## C4B63_63g46, phosphoglycerate mutase (2,3-diphosphoglycerate-independent), Trypanosoma cruzi

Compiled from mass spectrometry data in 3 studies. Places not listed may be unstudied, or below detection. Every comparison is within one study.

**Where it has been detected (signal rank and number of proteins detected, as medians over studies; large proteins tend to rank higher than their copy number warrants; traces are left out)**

* cultured cells (Trypanosoma cruzi with Rattus norvegicus) [#160 of 3100 (1 study)]
* cultured cells [#160 of 3200 (1 study)]
* trypomastigotes [#220 of 2300 (1 study)]

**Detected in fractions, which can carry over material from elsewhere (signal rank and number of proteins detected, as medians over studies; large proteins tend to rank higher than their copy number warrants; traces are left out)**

* cultured cells, soluble fraction [#66 of 2000 (1 study)]

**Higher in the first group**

* cell-derived trypomastigotes vs epimastigotes, in Trypanosoma cruzi Sylvio X10 cell culture-derived trypomastigotes from infected H9-C2 cardiomyocyte cultures vs Trypanosoma cruzi Sylvio X10 epimastigotes from axenic culture: 1.8× (n=4)